XP_020944848.1 (junctophilin-1) in Sus scrofa

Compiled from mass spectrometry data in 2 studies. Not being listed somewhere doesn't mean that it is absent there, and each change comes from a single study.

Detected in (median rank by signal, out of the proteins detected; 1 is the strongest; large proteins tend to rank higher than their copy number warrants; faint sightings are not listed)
triceps brachii muscle: #530 of 950 (1 study)
biceps femoris muscle: #590 of 910 (1 study)
skeletal muscle (upper arm): #790 of 1600 (1 study)
skeletal muscle (thigh): #820 of 1700 (1 study)
skeletal muscle: #890 of 1800 (2 studies, 800 to 990)

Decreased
skeletal muscle of domestic pigs | DMD exon 52 deletion vs wild type, younger than 1 week | 1.9× (n=4)